A0A0D9R3J0 SWI/SNF related, matrix associated, actin dependent regulator of chromatin, subfamily a, member 4, Chlorocebus sabaeus

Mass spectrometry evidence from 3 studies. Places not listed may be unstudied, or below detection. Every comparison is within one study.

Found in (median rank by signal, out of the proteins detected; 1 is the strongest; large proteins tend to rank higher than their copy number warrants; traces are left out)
- COS-7 cells | #2100 of 7900 (1 study)
- Vero E6 cells (Chlorocebus sabaeus with Severe acute respiratory syndrome coronavirus 2) | #2800 of 5300 (2 studies, 1700 to 3900)
- Vero E6 cells | #3800 of 6100 (1 study)